Visinin-like protein 1 (VSNL1), Sus scrofa

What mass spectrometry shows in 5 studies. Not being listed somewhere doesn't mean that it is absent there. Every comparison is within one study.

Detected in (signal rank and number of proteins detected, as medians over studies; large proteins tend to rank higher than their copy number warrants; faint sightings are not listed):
- cerebral cortex	#170 of 4600 (1 study)
- caudate nucleus	#190 of 5100 (1 study)
- heart	#1000 of 2400 (1 study)
- liver	#1700 of 5600 (1 study)
- left atrium	#2500 of 5200 (1 study)

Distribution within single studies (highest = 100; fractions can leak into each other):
- distal colon 100, proximal colon 75, jejunum 47

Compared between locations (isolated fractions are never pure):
- jejunum vs proximal colon, in gastrointestinal mucus of adult pig: 1.5x lower (n=3)